Abhydrolase_3 domain-containing protein (SAOUHSC_00301) in Staphylococcus aureus [Q2G154]

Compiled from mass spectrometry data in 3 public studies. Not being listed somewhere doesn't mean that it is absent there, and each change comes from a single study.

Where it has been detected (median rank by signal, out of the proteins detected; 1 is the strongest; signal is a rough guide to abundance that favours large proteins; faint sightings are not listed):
cultured cells | no. 1000 of 1600 (2 studies, 980 to 1000)

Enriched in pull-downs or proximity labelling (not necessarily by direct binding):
MpPPyneOX probe pull-down vs DMSO control pull-down [streptavidin pull-downs of desthiobiotin-clicked proteins from Staphylococcus aureus NCTC 8325 cells]: 2x (n=3)
iBynePOX probe pull-down vs DMSO control pull-down [streptavidin pull-downs of desthiobiotin-clicked proteins from Staphylococcus aureus NCTC 8325 cells]: 5.6x (n=3)